# TAF15 – Transcription initiation factor TFIID subunit 15, Arabidopsis thaliana

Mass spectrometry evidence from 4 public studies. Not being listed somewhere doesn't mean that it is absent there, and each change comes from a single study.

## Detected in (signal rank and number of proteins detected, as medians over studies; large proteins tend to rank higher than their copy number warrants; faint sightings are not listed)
- seedling	no. 2900 of 5400 (2 studies)
- whole plant	no. 4300 of 10000 (1 study)

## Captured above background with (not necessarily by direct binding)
- RSB-TurboID pull-down vs YFP-TurboID control [streptavidin pull-downs from biotin-treated Arabidopsis thaliana seedlings expressing TurboID fusions]: 4.3× (n=3)